== Caenorhabditis elegans F37A4.1, Uncharacterized protein F37A4.1 [P41879] ==

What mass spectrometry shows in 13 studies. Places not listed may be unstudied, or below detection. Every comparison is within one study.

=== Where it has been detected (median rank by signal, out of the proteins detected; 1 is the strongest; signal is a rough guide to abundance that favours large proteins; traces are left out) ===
- L4 larva	#2200 of 6000 (1 study)
- whole organism	#2300 of 5300 (1 study)
- young adult	#2800 of 5200 (2 studies, 1900 to 3700)
- whole body	#2900 of 5300 (3 studies, 2200 to 3500)
- whole animal	#3100 of 5500 (2 studies, 2700 to 3500)

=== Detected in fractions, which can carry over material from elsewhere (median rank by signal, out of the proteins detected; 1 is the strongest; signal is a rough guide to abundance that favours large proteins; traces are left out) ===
- L4 larva, mitochondria	#1000 of 5900 (1 study)

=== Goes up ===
- adult day 5 vs adult day 1 — single whole adult Caenorhabditis elegans worms — 1.8× (n=11)
- day 6 vs day 0, wild type — insoluble protein aggregates from Caenorhabditis elegans — 1.7× (n=3)

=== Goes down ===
- added Sip1 vs no added chaperone — insoluble fraction of lysate from non-synchronized hsp-17 deletion Caenorhabditis elegans heated at 37 °C — 2.3× (n=4)

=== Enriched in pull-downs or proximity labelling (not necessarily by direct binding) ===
- TurboID::NPP-14 pull-down vs TurboID::PIE-1 3'UTR control — TurboID proximity-labelling pull-downs from adult Caenorhabditis elegans — 2.5× (n=3)
- UNC-45-miniTurbo proximity labelling vs UNC-45-FLAG negative control — streptavidin pull-downs from young adult Caenorhabditis elegans with transgenes expressed in body wall muscle — quantified only in UNC-45 miniTurbo (n=5)
- UNC-45-miniTurbo proximity labelling vs muscle cytosolic TurboID — streptavidin pull-downs from young adult Caenorhabditis elegans with transgenes expressed in body wall muscle — quantified only in UNC-45 miniTurbo (n=5)